# Rat liver metabolites at involution day 4 versus lactation day 10

Female rat livers were collected on day 10 of lactation and four days into involution, when the liver regresses after the enlargement it undergoes during pregnancy and nursing. Metabolites were extracted from frozen, milled tissue and measured by reversed-phase LC-MS in negative ion mode.

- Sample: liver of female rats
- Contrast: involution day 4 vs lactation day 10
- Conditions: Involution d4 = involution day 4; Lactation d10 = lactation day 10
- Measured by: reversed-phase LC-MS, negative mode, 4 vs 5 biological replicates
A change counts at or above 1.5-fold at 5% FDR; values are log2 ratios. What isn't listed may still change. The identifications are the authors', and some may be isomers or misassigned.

Of 38 compounds compared, 1 was higher and 2 lower in “Involution d4” than in “Lactation d10”.

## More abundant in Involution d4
Name,Log2 fold change,Consistent replicates
Phosphoethanolamine,+0.9,4/4

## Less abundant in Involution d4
Name,Log2 fold change,Consistent replicates
N-Amidinoaspartic acid,-1.9,4/4
4-Pyridoxic acid,-0.8,4/4

4-Pyridoxic acid, the end product of vitamin B6 breakdown, is lower four days after weaning; lactating rats eat far more than non-lactating ones, so this may track food intake. Phosphoethanolamine, linked to phosphatidylethanolamine turnover, is higher.